Title: Protein CSF1 (CSF1) in Saccharomyces cerevisiae

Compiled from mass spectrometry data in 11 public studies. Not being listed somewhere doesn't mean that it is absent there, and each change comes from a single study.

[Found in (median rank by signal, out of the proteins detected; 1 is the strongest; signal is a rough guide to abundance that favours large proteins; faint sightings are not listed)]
* colonies; #1200 of 2500 (1 study)
* cultured cells; #1900 of 3400 (6 studies, 1000 to 2300)

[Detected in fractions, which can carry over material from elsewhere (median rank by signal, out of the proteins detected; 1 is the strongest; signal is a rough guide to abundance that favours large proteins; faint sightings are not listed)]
* cultured cells, ER membranes, Rtn1 immunoisolation; #580 of 2300 (1 study)
* cultured cells, ER membranes, Elo3 immunoisolation; #600 of 2100 (1 study)
* cultured cells, vacuolar membrane; #710 of 2600 (1 study)
* cultured cells, chromatin; #1000 of 4600 (1 study)

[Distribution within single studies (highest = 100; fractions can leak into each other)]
* fractions of cultured cells: ER membranes, Rtn1 immunoisolation 100, carbonate-washed membranes 34, crude membranes 16, whole 8

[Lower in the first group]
* whole-cell homogenate of Saccharomyces cerevisiae (strain SSY122) cells grown in SCD medium; 8 mM DTT (2 h) vs untreated: quantified only in untreated (n=3)
* whole-cell homogenate of Saccharomyces cerevisiae (strain SSY122) cells grown in SCD medium; 2 ug/ml tunicamycin (3 h) vs untreated: quantified only in untreated (n=3)
* mitochondria isolated from Saccharomyces cerevisiae YPH499 cells; 37 °C vs 23 °C in wild type: 1.8× (n=4)

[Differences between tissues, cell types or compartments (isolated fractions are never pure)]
* Saccharomyces cerevisiae cells expressing Elo3 bait grown in SCD complete medium; Elo3-isolated ER membranes vs whole cell lysate: 17× higher (n=3)
* Saccharomyces cerevisiae cells expressing Rtn1 bait grown in SCD complete medium; Rtn1-isolated ER membranes vs whole cell lysate: 16× higher (n=3)